Continuous low-dose doxorubicin for 48 h versus untreated human MCF-7 cells: polar metabolites

Human MCF-7 breast cancer cells were kept in 0.1 µM doxorubicin for 48 h and compared with untreated cells collected at the same time. Doxorubicin is an anthracycline that intercalates into DNA and poisons topoisomerase II. Its quinone ring can also be reduced by cellular NADPH-dependent reductases and then redox-cycle to produce reactive oxygen species. Polar metabolites were measured by targeted hydrophilic-interaction LC-MS in negative ion mode.

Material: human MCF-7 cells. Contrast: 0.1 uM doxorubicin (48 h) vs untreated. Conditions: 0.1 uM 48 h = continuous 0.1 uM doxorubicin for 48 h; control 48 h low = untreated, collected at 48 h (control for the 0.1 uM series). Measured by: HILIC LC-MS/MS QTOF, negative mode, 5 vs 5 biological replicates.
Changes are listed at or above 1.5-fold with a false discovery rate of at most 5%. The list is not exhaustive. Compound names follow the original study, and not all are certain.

Of 53 compounds compared, 4 were higher and none lower in “0.1 uM 48 h” than in “control 48 h low”.

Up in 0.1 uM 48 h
Compound	Fold
NADPH	1.9x
Oxaloacetic acid	1.8x
dTDP	1.6x
NADP+	1.6x

Both NADPH and NADP+ are higher in treated cells, which points to a larger NADP pool rather than a shift in its redox balance. That fits the drug's dependence on NADPH-linked redox cycling and the oxidative stress it causes. Oxaloacetate is chemically unstable and hard to measure reliably, so its rise should be read with caution.